**Chlorocebus sabaeus MSH3 DNA mismatch repair protein**

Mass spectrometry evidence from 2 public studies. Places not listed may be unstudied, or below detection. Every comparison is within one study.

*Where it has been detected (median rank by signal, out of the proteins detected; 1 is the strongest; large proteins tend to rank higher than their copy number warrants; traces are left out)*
* COS-7 cells: rank 2600 of 7900 (1 study)
* Vero E6 cells: rank 3700 of 6100 (1 study)
* Vero E6 cells (Chlorocebus sabaeus with Severe acute respiratory syndrome coronavirus 2): rank 3800 of 6100 (1 study)